== Oryza sativa LOC_Os11g04220 – HEAT repeat family protein, expressed ==

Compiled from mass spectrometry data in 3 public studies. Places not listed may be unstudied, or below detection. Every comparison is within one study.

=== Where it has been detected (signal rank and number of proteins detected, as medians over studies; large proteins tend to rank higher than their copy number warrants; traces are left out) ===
- cultured cells: rank 300 of 1900 (1 study)
- leaf (Oryza sativa with Magnaporthe oryzae): rank 1400 of 2300 (1 study)
- leaf: rank 2900 of 5400 (2 studies, 1800 to 4000)

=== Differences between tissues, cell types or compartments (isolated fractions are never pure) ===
- Oryza sativa; seed vs leaf: 1.6× lower (n=3)